TGGT1_226580, Transmembrane protein, Toxoplasma gondii

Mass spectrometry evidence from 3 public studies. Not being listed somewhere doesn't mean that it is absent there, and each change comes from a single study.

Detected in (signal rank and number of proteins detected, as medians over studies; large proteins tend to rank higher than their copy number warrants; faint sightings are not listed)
• tachyzoites	no. 1100 of 4800 (2 studies, 690 to 1400)
• cultured cells	no. 1200 of 2600 (1 study)

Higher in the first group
• Toxoplasma gondii GT1 tachyzoites purified from infected human foreskin fibroblast cultures | iron depletion (deferoxamine) vs control | 1.6× (n=3)